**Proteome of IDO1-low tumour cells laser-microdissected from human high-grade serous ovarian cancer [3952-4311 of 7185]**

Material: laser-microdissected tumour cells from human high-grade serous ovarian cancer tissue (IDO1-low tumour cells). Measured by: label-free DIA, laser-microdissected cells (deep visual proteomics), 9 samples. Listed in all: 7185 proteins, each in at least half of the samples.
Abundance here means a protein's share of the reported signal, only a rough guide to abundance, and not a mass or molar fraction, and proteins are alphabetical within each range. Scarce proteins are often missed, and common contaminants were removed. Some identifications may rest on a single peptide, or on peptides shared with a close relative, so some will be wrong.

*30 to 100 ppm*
Symbol	Protein
ACP3	Prostatic acid phosphatase
ACSS3	Acyl-CoA synthetase short-chain family member 3, mitochondrial
AGBL2	Cytosolic carboxypeptidase 2
AGPAT1	1-acyl-sn-glycerol-3-phosphate acyltransferase alpha
AGPAT2	1-acyl-sn-glycerol-3-phosphate acyltransferase beta
AK6	Adenylate kinase isoenzyme 6
AKAP13	A-kinase anchor protein 13
ALG5	Dolichyl-phosphate beta-glucosyltransferase
ALKBH7	Alpha-ketoglutarate-dependent dioxygenase alkB homolog 7, mitochondrial
ANKS1A	Ankyrin repeat and SAM domain-containing protein 1A
AP3M1	AP-3 complex subunit mu-1
ARHGEF40	Rho guanine nucleotide exchange factor 40
ARHGEF5	Rho guanine nucleotide exchange factor 5
ARMCX1	Armadillo repeat-containing X-linked protein 1
ASCC2	Activating signal cointegrator 1 complex subunit 2
ATG7	Ubiquitin-like modifier-activating enzyme ATG7
BCL2L13	Bcl-2-like protein 13
BCLAF3	BCLAF1 and THRAP3 family member 3
BRD3	Bromodomain-containing protein 3
BRD9	Bromodomain-containing protein 9
C1orf198	Uncharacterized protein C1orf198
C2	Complement C2
CAMK2G	Calcium/calmodulin-dependent protein kinase type II subunit gamma
CANT1	Soluble calcium-activated nucleotidase 1
CASK	Peripheral plasma membrane protein CASK
CCDC93	Coiled-coil domain-containing protein 93
CEP170	Centrosomal protein of 170 kDa
CHD2	Chromodomain-helicase-DNA-binding protein 2
CIAO1	Probable cytosolic iron-sulfur protein assembly protein CIAO1
CLMN	Calmin
CNNM3	Metal transporter CNNM3
CNPY4	Protein canopy homolog 4
COMMD4	COMM domain-containing protein 4
COMMD5	COMM domain-containing protein 5
COQ6	Ubiquinone biosynthesis monooxygenase COQ6, mitochondrial
COQ8B	Atypical kinase COQ8B, mitochondrial
CPSF4	Cleavage and polyadenylation specificity factor subunit 4
CREG1	Protein CREG1
CRTC1	CREB-regulated transcription coactivator 1
CRYL1	Lambda-crystallin homolog
CTNNA2	Catenin alpha-2
CWC27	Spliceosome-associated protein CWC27 homolog
CYP4X1	Cytochrome P450 4X1
D2HGDH	D-2-hydroxyglutarate dehydrogenase, mitochondrial
DAG1	Dystroglycan 1
DCAF11	DDB1- and CUL4-associated factor 11
DNAAF10	Dynein axonemal assembly factor 10
DOHH	Deoxyhypusine hydroxylase
DPYD	Dihydropyrimidine dehydrogenase [NADP(+)]
DROSHA	Ribonuclease 3
DUSP3	Dual specificity protein phosphatase 3
DVL3	Segment polarity protein dishevelled homolog DVL-3
EI24	Etoposide-induced protein 2.4 homolog
EMC3	ER membrane protein complex subunit 3
EMX2	Homeobox protein EMX2
ERBB2	Receptor tyrosine-protein kinase erbB-2
ERCC6	DNA excision repair protein ERCC-6
ERLEC1	Endoplasmic reticulum lectin 1
ESRP2	Epithelial splicing regulatory protein 2
ESS2	Splicing factor ESS-2 homolog
EXOC1	Exocyst complex component 1
EYA3	Protein phosphatase EYA3
EZH2	Histone-lysine N-methyltransferase EZH2
FBRSL1	Fibrosin-1-like protein
FCGR3A	Low affinity immunoglobulin gamma Fc region receptor III-A
FHAD1	Isoform of B1AJZ9, Forkhead-associated domain-containing protein 1
FHL3	Four and a half LIM domains protein 3
FOXP4	Forkhead box protein P4
FRG1	Protein FRG1
GAL3ST4	Galactose-3-O-sulfotransferase 4
GALK2	N-acetylgalactosamine kinase
GALNT1	Polypeptide N-acetylgalactosaminyltransferase 1
GALNT12	Polypeptide N-acetylgalactosaminyltransferase 12
GATB	Glutamyl-tRNA(Gln) amidotransferase subunit B, mitochondrial
GGT7	Glutathione hydrolase 7
GNAO1	Guanine nucleotide-binding protein G(o) subunit alpha
GPATCH1	G patch domain-containing protein 1
GPHN	Gephyrin
GPS2	G protein pathway suppressor 2
GRHL2	Grainyhead-like protein 2 homolog
HDHD2	Haloacid dehalogenase-like hydrolase domain-containing protein 2
HERC6	Probable E3 ubiquitin-protein ligase HERC6
HINT3	Adenosine 5'-monophosphoramidase HINT3
HIRA	Protein HIRA
HOOK3	Protein Hook homolog 3
HVCN1	Voltage-gated hydrogen channel 1
IER3IP1	Immediate early response 3-interacting protein 1
IFT140	Intraflagellar transport protein 140 homolog
IKBKB	Inhibitor of nuclear factor kappa-B kinase subunit beta
ISCA2	Iron-sulfur cluster assembly 2 homolog, mitochondrial
ITSN1	Intersectin-1
KDM4B	Lysine-specific demethylase 4B
KIF13B	Kinesin-like protein KIF13B
LAMB1	Laminin subunit beta-1
LEO1	RNA polymerase-associated protein LEO1
LRRIQ3	Leucine-rich repeat and IQ domain-containing protein 3
MAN2B1	Lysosomal alpha-mannosidase
MBTD1	MBT domain-containing protein 1
MCAM	Cell surface glycoprotein MUC18
MED30	Mediator of RNA polymerase II transcription subunit 30
MIEN1	Migration and invasion enhancer 1
MMGT1	ER membrane protein complex subunit 5
MON2	Protein MON2 homolog
MORF4L1	Mortality factor 4-like protein 1
MTFP1	Mitochondrial fission process protein 1
MUTYH	Adenine DNA glycosylase
MYCBP2	E3 ubiquitin-protein ligase MYCBP2
MYO1B	Unconventional myosin-Ib
NCDN	Neurochondrin
NEDD4L	E3 ubiquitin-protein ligase NEDD4-like
NENF	Neudesin
NKAP	NF-kappa-B-activating protein
NLRX1	NLR family member X1
NR2C2AP	Nuclear receptor 2C2-associated protein
NUB1	NEDD8 ultimate buster 1
NUBP2	Cytosolic Fe-S cluster assembly factor NUBP2
NUBPL	Iron-sulfur cluster transfer protein NUBPL
NUDT2	Bis(5'-nucleosyl)-tetraphosphatase [asymmetrical]
NUDT9	ADP-ribose pyrophosphatase, mitochondrial
ORC4	Origin recognition complex subunit 4
OSGEPL1	tRNA N6-adenosine threonylcarbamoyltransferase, mitochondrial
OTUD6B	Deubiquitinase OTUD6B
OTULIN	Ubiquitin thioesterase otulin
PACSIN3	Protein kinase C and casein kinase substrate in neurons protein 3
PCNT	Pericentrin
PEX11B	Peroxisomal membrane protein 11B
PHLDB1	Pleckstrin homology-like domain family B member 1
PIK3C3	Phosphatidylinositol 3-kinase catalytic subunit type 3
PITPNM1	Membrane-associated phosphatidylinositol transfer protein 1
PLXNB1	Plexin-B1
PNKD	Probable thioesterase PNKD
PNO1	RNA-binding protein PNO1
POLR2F	DNA-directed RNA polymerases I, II, and III subunit RPABC2
PPP4R2	Serine/threonine-protein phosphatase 4 regulatory subunit 2
PRKD2	Serine/threonine-protein kinase D2
PRPS2	Ribose-phosphate pyrophosphokinase 2
PRRC2B	Protein PRRC2B
RAB3GAP1	Rab3 GTPase-activating protein catalytic subunit
RANBP9	Ran-binding protein 9
RBM15B	Putative RNA-binding protein 15B
REPIN1	DNA-binding protein REPIN1
REXO2	Oligoribonuclease, mitochondrial
RNF169	E3 ubiquitin-protein ligase RNF169
RNF170	E3 ubiquitin-protein ligase RNF170
RNGTT	mRNA-capping enzyme
RPAP1	RNA polymerase II-associated protein 1
RSRC1	Serine/Arginine-related protein 53
RTN3	Reticulon-3
RXRB	Retinoic acid receptor RXR-beta
SCPEP1	Retinoid-inducible serine carboxypeptidase
SDSL	Serine dehydratase-like
SEC63	Translocation protein SEC63 homolog
SETD3	Actin-histidine N-methyltransferase
SH3BGRL2	SH3 domain-binding glutamic acid-rich-like protein 2
SLC25A23	Mitochondrial adenyl nucleotide antiporter SLC25A23
SLC39A11	Zinc transporter ZIP11
SLC7A5	Large neutral amino acids transporter small subunit 1
SMAP2	Stromal membrane-associated protein 2
SMARCA2	SWI/SNF-related matrix-associated actin-dependent regulator of chromatin subfamily A member 2
SORBS1	Sorbin and SH3 domain-containing protein 1
SPECC1	Cytospin-B
SPEN	Msx2-interacting protein
STAT6	Signal transducer and activator of transcription 6
STIM1	Stromal interaction molecule 1
STK38	Serine/threonine-protein kinase 38
STRN3	Striatin-3
SVIL	Supervillin
SYTL1	Synaptotagmin-like protein 1
TBL2	Transducin beta-like protein 2
TCEA3	Transcription elongation factor A protein 3
THBS1	Thrombospondin-1
TMEM128	Transmembrane protein 128
TMEM19	Transmembrane protein 19
TMEM201	Transmembrane protein 201
TMEM263	Isoform of Q8WUH6, Transmembrane protein 263
TMEM41B	Transmembrane protein 41B
TOX4	TOX high mobility group box family member 4
TRIM21	E3 ubiquitin-protein ligase TRIM21
UACA	Uveal autoantigen with coiled-coil domains and ankyrin repeats
UAP1L1	UDP-N-acetylhexosamine pyrophosphorylase-like protein 1
UCKL1	Uridine-cytidine kinase-like 1
UFC1	Ubiquitin-fold modifier-conjugating enzyme 1
USP36	Ubiquitin carboxyl-terminal hydrolase 36
VANGL1	Vang-like protein 1
VASN	Vasorin
VIPAS39	Spermatogenesis-defective protein 39 homolog
VMA22	Vacuolar ATPase assembly protein VMA22
VPS26C	Vacuolar protein sorting-associated protein 26C
VPS33A	Vacuolar protein sorting-associated protein 33A
VRK3	Serine/threonine-protein kinase VRK3
VTI1B	Vesicle transport through interaction with t-SNAREs homolog 1B
WARS2	Tryptophan--tRNA ligase, mitochondrial
WASHC4	WASH complex subunit 4
WDR37	WD repeat-containing protein 37
YIF1A	Protein YIF1A
YIPF3	Protein YIPF3
YTHDF2	YTH domain-containing family protein 2
ZDHHC13	Palmitoyltransferase ZDHHC13
ZNF219	Zinc finger protein 219
ZNF24	Zinc finger protein 24
ZNF768	Zinc finger protein 768
ZNF787	Zinc finger protein 787
ZNF830	Zinc finger protein 830

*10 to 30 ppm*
Gene	Protein name
AAGAB	Alpha- and gamma-adaptin-binding protein p34
ACYP1	Acylphosphatase-1
AFM	Afamin
ANAPC7	Anaphase-promoting complex subunit 7
ANKRD27	Ankyrin repeat domain-containing protein 27
ANKRD28	Serine/threonine-protein phosphatase 6 regulatory ankyrin repeat subunit A
ANKZF1	tRNA endonuclease ANKZF1
AQP5	Aquaporin-5
ARFGEF2	Brefeldin A-inhibited guanine nucleotide-exchange protein 2
ARL14EP	ARL14 effector protein
ATXN2	Ataxin-2
AVL9	Late secretory pathway protein AVL9 homolog
B4GALT1	Beta-1,4-galactosyltransferase 1
BAZ1A	Bromodomain adjacent to zinc finger domain protein 1A
BNIP1	Vesicle transport protein SEC20
BOLA1	BolA-like protein 1
BRCC3	Lys-63-specific deubiquitinase BRCC36
BSDC1	BSD domain-containing protein 1
C5orf22	UPF0489 protein C5orf22
C9orf78	Splicing factor C9orf78
CASP6	Caspase-6
CCDC85C	Coiled-coil domain-containing protein 85C
CD99	CD99 antigen
CDCP1	CUB domain-containing protein 1
CDK13	Cyclin-dependent kinase 13
CDKAL1	Threonylcarbamoyladenosine tRNA methylthiotransferase
CELSR2	Cadherin EGF LAG seven-pass G-type receptor 2
CERT1	Ceramide transfer protein
CFI	Complement factor I
CLDN6	Claudin-6
CMTM6	CKLF-like MARVEL transmembrane domain-containing protein 6
CORO2B	Coronin-2B
CTH	Cystathionine gamma-lyase
CTSS	Cathepsin S
CYFIP2	Cytoplasmic FMR1-interacting protein 2
CYP2S1	Cytochrome P450 2S1
DCAF6	DDB1- and CUL4-associated factor 6
DCUN1D5	DCN1-like protein 5
DPCD	Protein DPCD
DST	Dystonin
ECHDC1	Ethylmalonyl-CoA decarboxylase
EHMT1	Histone-lysine N-methyltransferase EHMT1
ELMO2	Engulfment and cell motility protein 2
EPB41	Protein 4.1
ERBIN	Erbin
FAM210A	Protein FAM210A
FBLIM1	Filamin-binding LIM protein 1
FBXL18	F-box/LRR-repeat protein 18
FBXO21	F-box only protein 21
FIBP	Acidic fibroblast growth factor intracellular-binding protein
FKBP11	Peptidyl-prolyl cis-trans isomerase FKBP11
FLYWCH1	FLYWCH-type zinc finger-containing protein 1
FMNL1	Formin-like protein 1
FMNL2	Formin-like protein 2
FMNL3	Formin-like protein 3
FOXK2	Forkhead box protein K2
FOXRED1	FAD-dependent oxidoreductase domain-containing protein 1
FXR2	RNA-binding protein FXR2
GBF1	Golgi-specific brefeldin A-resistance guanine nucleotide exchange factor 1
GC	Vitamin D-binding protein
GFM2	Ribosome-releasing factor 2, mitochondrial
GNAQ	Guanine nucleotide-binding protein G(q) subunit alpha
GOLGA7	Golgin subfamily A member 7
GRWD1	Glutamate-rich WD repeat-containing protein 1
IGHV4-61/IGHV4-39/IGHV4-59/…	Immunoglobulin heavy variable 4-61
IGSF8	Immunoglobulin superfamily member 8
IL18	Interleukin-18
IMPACT	Protein IMPACT
IMPDH1	Inosine-5'-monophosphate dehydrogenase 1
INTS9	Integrator complex subunit 9
ISCU	Iron-sulfur cluster assembly enzyme ISCU
ITGB2	Integrin beta-2
ITGB8	Integrin beta-8
ITIH1	Inter-alpha-trypsin inhibitor heavy chain H1
ITPRID2	Protein ITPRID2
KAT7	Histone acetyltransferase KAT7
KDM1B	Lysine-specific histone demethylase 2
KGD4	Alpha-ketoglutarate dehydrogenase component 4
KIN	DNA/RNA-binding protein KIN17
LIPT2	Octanoyl-[acyl-carrier-protein]:protein N-octanoyltransferase LIPT2, mitochondrial
MAK16	Protein MAK16 homolog
MED1	Mediator of RNA polymerase II transcription subunit 1
METAP1	Methionine aminopeptidase 1
MFN2	Mitofusin-2
MOCS2	Molybdopterin synthase catalytic subunit
MPHOSPH8	M-phase phosphoprotein 8
MRPL20	Large ribosomal subunit protein bL20m
MSH3	DNA mismatch repair protein Msh3
MT-ND4	NADH-ubiquinone oxidoreductase chain 4
MX2	Interferon-induced GTP-binding protein Mx2
NAGLU	Alpha-N-acetylglucosaminidase
NDC1	Nucleoporin NDC1
NR2C2	Nuclear receptor subfamily 2 group C member 2
NUDCD3	NudC domain-containing protein 3
PANK4	4'-phosphopantetheine phosphatase
PARP2	Poly [ADP-ribose] polymerase 2
PDE3A	cGMP-inhibited 3',5'-cyclic phosphodiesterase 3A
PEX1	Peroxisomal ATPase PEX1
PGK2	Phosphoglycerate kinase 2
PI4K2A	Phosphatidylinositol 4-kinase type 2-alpha
PI4KB	Phosphatidylinositol 4-kinase beta
PLEKHA6	Pleckstrin homology domain-containing family A member 6
PPM1B	Protein phosphatase 1B
PPP1R9B	Neurabin-2
PRELP	Prolargin
PRXL2B	Prostamide/prostaglandin F synthase
PUS3	tRNA pseudouridine(38/39) synthase
RAB24	Ras-related protein Rab-24
RASA1	Ras GTPase-activating protein 1
RELCH	RAB11-binding protein RELCH
RGS10	Regulator of G-protein signaling 10
RNF31	E3 ubiquitin-protein ligase RNF31
RPTOR	Regulatory-associated protein of mTOR
SAA4	Serum amyloid A-4 protein
SCAI	Protein SCAI
SEC11C	Signal peptidase complex catalytic subunit SEC11C
SEC14L2	SEC14-like protein 2
SH3BP1	SH3 domain-binding protein 1
SIL1	Nucleotide exchange factor SIL1
SOS1	Son of sevenless homolog 1
SP3	Transcription factor Sp3
SPAST	Spastin
SPG7	Mitochondrial inner membrane m-AAA protease component paraplegin
SPTLC2	Serine palmitoyltransferase 2
STAB1	Stabilin-1
STAM2	Signal transducing adapter molecule 2
STAU2	Double-stranded RNA-binding protein Staufen homolog 2
SYF2	Pre-mRNA-splicing factor SYF2
SYNGR1	Synaptogyrin-1
TAF5	Transcription initiation factor TFIID subunit 5
TAPT1	Transmembrane anterior posterior transformation protein 1 homolog
TIMM29	Mitochondrial import inner membrane translocase subunit Tim29
TJAP1	Tight junction-associated protein 1
TMEM179B	Transmembrane protein 179B
TMEM231	Transmembrane protein 231
TMT1A	Thiol S-methyltransferase TMT1A
TMTC3	Protein O-mannosyl-transferase TMTC3
TNRC18	Trinucleotide repeat-containing gene 18 protein
TOR1A	Torsin-1A
TRAFD1	TRAF-type zinc finger domain-containing protein 1
TTC28	Tetratricopeptide repeat protein 28
TUBGCP3	Gamma-tubulin complex component 3
UBA5	Ubiquitin-like modifier-activating enzyme 5
UBE2H	Ubiquitin-conjugating enzyme E2 H
UBE4A	Ubiquitin conjugation factor E4 A
UBR7	Putative E3 ubiquitin-protein ligase UBR7
UTP6	U3 small nucleolar RNA-associated protein 6 homolog
VPS33B	Vacuolar protein sorting-associated protein 33B
WASHC5	WASH complex subunit 5
WDR26	WD repeat-containing protein 26
WDR44	WD repeat-containing protein 44
WDR45B	WD repeat domain phosphoinositide-interacting protein 3
XRCC4	DNA repair protein XRCC4
ZFP36L1	mRNA decay activator protein ZFP36L1
ZNF512B	Zinc finger protein 512B
ZNF618	Zinc finger protein 618
ZPR1	Zinc finger protein ZPR1